# Caveolae-associated protein 4 (CAVIN4) in Homo sapiens [Q5BKX8]

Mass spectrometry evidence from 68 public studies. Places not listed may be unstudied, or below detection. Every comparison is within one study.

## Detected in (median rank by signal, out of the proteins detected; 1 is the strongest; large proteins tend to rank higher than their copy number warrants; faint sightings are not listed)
* myotubes [rank 400 of 3700 (2 studies, 200 to 600)]
* right atrium [rank 500 of 5200 (2 studies, 380 to 620)]
* muscle-tendon tissue [rank 420 of 3000 (1 study)]
* left atrium [rank 630 of 5300 (1 study)]
* left ventricle [rank 780 of 5000 (5 studies, 620 to 1200)]
* right atrial appendage [rank 760 of 3900 (1 study)]
* skeletal muscle fibers [rank 560 of 2200 (7 studies, 260 to 1100)]
* interventricular septum [rank 960 of 5400 (1 study)]
* skeletal muscle [rank 640 of 2100 (15 studies, middle half 450 to 750)]
* heart [rank 870 of 3500 (4 studies, 800 to 1200)]
* heart left ventricle [rank 850 of 3100 (5 studies, 470 to 1300)]
* soleus muscle [rank 1100 of 4700 (2 studies, 430 to 1700)]
* myocardium [rank 1000 of 2800 (1 study)]
* oral squamous cell carcinoma tissue [rank 810 of 1700 (1 study)]
* left ventricle myocardium [rank 870 of 1800 (2 studies, 410 to 1300)]
* type 1 skeletal muscle fibers [rank 1000 of 1900 (1 study)]
* type 2 skeletal muscle fibers [rank 1100 of 1900 (1 study)]
* left atrial appendage [rank 1200 of 2200 (1 study)]
* iPSC-derived cardiomyocytes [rank 2200 of 6000 (3 studies, 1600 to 3600)]
* WI-38 cells [rank 1700 of 2500 (1 study)]
* right ventricle myocardium [rank 1800 of 2600 (1 study)]
* cardiac organoids [rank 2000 of 3400 (1 study)]
* myoblasts (Homo sapiens with Zika virus) [rank 2100 of 3300 (1 study)]
* myoblasts [rank 2100 of 3400 (1 study)]
* mesenchymal stem cells [rank 3200 of 6800 (1 study)]
* midbrain organoids [rank 4000 of 6300 (1 study)]
* head and neck squamous cell carcinoma tumor [rank 5900 of 9200 (1 study)]

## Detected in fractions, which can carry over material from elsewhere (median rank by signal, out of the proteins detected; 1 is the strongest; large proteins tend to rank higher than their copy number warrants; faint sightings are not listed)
* hippocampus, lysis buffer extract [rank 600 of 4300 (1 study)]
* retina, lysis buffer extract [rank 840 of 4400 (1 study)]
* angular gyrus, sarkosyl-insoluble fraction [rank 2200 of 7500 (1 study)]

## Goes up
* osteogenic induction for 14 days vs growth medium (day 0), mock control cells [human ASC/TERT1 adipose-derived mesenchymal stem cells carrying an empty vector]: 1.6× (n=3)
* Inflachromene (5 days) vs untreated [proliferative early-passage human IMR90 lung fibroblasts]: quantified only in Inflachromene (n=3)
* replicative senescence vs proliferative [human IMR90 lung fibroblasts]: 1.7× (n=4)
* replicative senescence vs proliferative, both treated with 8 uM Bortezomib for 4 h [human IMR90 lung fibroblasts]: 1.5× (n=4)
* day 60 vs day 5 of maturation, wild type [human iPSC-derived cardiomyocytes]: 56× (n=3)
* differentiation day 1 (24 h) vs proliferating myoblasts (day -1) [immortalized human KM155C25 skeletal muscle satellite cells]: 1.9× (n=3)
* differentiation day 2 (48 h) vs proliferating myoblasts (day -1) [immortalized human KM155C25 skeletal muscle satellite cells]: 3.3× (n=3)
* differentiation day 3 (72 h) vs proliferating myoblasts (day -1) [immortalized human KM155C25 skeletal muscle satellite cells]: 6.8× (n=3)
* differentiation day 4 (96 h) vs proliferating myoblasts (day -1) [immortalized human KM155C25 skeletal muscle satellite cells]: 9.3× (n=3)
* PMA (96 h) vs untreated [human MO3.13 oligodendroglial cell line]: quantified only in PMA 96 h (n=3)
* day 10 vs day 1 of differentiation, with IGF1 [primary human myotubes differentiated in culture from skeletal muscle myoblasts in serum-free medium]: 2.2× (n=4)
* 7 days after wounding vs 1 day after wounding [full-thickness skin biopsies from leg wounds of healthy older adults]: 3.3× (n=14)
* aging vs control [human WI-38 fibroblast cells]: 7×

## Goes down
* Zika virus Pf13 (48 h) vs mock-infected [human primary myoblasts from quadriceps muscle]: quantified only in Mock 48 h (n=3)
* long-term endurance training vs untrained, in men [vastus lateralis skeletal muscle of adult men]: 1.3× (n=9)

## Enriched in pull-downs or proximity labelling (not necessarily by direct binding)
* LNA phosphorothioate SSO pull-down vs beads alone [streptavidin bead pull-downs from lysates of differentiated human KM571 muscle cells]: 8.4× (n=3)
* 2'MOE phosphorothioate SSO pull-down vs beads alone [streptavidin bead pull-downs from lysates of differentiated human KM571 muscle cells]: 5.5× (n=3)
* tcDNA phosphorothioate SSO pull-down vs beads alone [streptavidin bead pull-downs from lysates of differentiated human KM571 muscle cells]: 11× (n=3)
* tcDNA TSB-C1 pull-down vs beads alone [streptavidin bead pull-downs from lysates of differentiated human KM571 muscle cells]: 6.1× (n=3)
* tcDNA TSB-T3 pull-down vs beads alone [streptavidin bead pull-downs from lysates of differentiated human KM571 muscle cells]: 8.7× (n=3)